**Neudesin (NENF) in Bos taurus**

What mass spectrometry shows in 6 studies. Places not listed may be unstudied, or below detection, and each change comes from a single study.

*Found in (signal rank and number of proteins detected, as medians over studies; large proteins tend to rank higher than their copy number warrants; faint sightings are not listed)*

  testis — no. 500 of 4400 (1 study)
  cumulus cells — no. 1200 of 2100 (1 study)
  corpus luteum — no. 1200 of 1700 (1 study)
  soft palate epithelial cells (Bos taurus with Foot-and-mouth disease virus) — no. 1700 of 2400 (1 study)
  anterior pituitary — no. 2100 of 3800 (1 study)
  kidney — no. 3400 of 5200 (1 study)

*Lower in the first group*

  pregnancy month >7 vs month 1-2 [corpus luteum of German Fleckvieh dairy cows]: 1.7-fold (n=8)